PE 17:0_20:2

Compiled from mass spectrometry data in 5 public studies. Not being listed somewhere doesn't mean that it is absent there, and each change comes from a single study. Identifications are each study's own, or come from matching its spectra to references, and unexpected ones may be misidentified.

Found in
whole body (Haemonchus contortus) | 1 study
MCF-7 cells (Homo sapiens) | 1 study
T-47D cells (Homo sapiens) | 1 study
A549 cells (Homo sapiens) | 1 study
white adipose tissue (Myotis lucifugus) | 1 study

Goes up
TLR7 ligand (48 h) vs no ligand, both preloaded with acetylated LDL, in bone marrow-derived macrophages from male C57BL/6J mice: 1.6-fold (n=4)
TLR9 ligand (48 h) vs no ligand, both preloaded with acetylated LDL, in bone marrow-derived macrophages from male C57BL/6J mice: 1.7-fold (n=4)
palbociclib (200 nM, 7 days) vs DMSO, in human T-47D breast cancer cells: 1.6-fold (n=4)
giredestrant plus palbociclib (7 days) vs DMSO, in human T-47D breast cancer cells: 1.5-fold (n=4)